**N-terminal Xaa-Pro-Lys N-methyltransferase 1 (NTMT1) in Sus scrofa [ENSSSCP00000006083]**

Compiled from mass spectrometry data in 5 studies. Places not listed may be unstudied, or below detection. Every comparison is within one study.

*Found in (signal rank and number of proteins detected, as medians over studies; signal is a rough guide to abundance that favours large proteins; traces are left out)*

- granulosa cells  rank 1800 of 4300 (1 study)
- longissimus dorsi muscle  rank 2400 of 5100 (1 study)
- left ventricle  rank 2500 of 5000 (1 study)
- right ventricle  rank 2600 of 5000 (1 study)
- pancreas  rank 3300 of 6900 (1 study)
- right atrium  rank 3100 of 5200 (1 study)
- pancreatic ductal organoids  rank 4200 of 8300 (1 study)
- left atrium  rank 3500 of 5200 (1 study)